Title: carbonyl reductase 4 (CBR4) in Equus caballus

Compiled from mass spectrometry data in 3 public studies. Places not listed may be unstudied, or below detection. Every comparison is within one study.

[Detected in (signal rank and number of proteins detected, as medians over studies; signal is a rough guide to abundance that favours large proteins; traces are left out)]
- right ventricle | no. 1000 of 4600 (1 study)
- left ventricle | no. 910 of 3600 (2 studies, 740 to 1100)
- right atrium | no. 1100 of 3900 (2 studies, 970 to 1200)
- left atrium | no. 1100 of 3100 (3 studies, 980 to 1300)